**Glycine max Dolichyl-diphosphooligosaccharide--protein glycosyltransferase subunit 2 (LOC100780415)**

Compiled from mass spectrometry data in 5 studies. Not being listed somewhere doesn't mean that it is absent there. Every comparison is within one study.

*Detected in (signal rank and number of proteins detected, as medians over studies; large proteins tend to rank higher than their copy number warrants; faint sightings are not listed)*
root; no. 430 of 5500 (1 study)
alternative protein food; no. 730 of 4300 (1 study)
leaf; no. 860 of 4500 (2 studies, 620 to 1100)
radicle; no. 1400 of 3100 (1 study)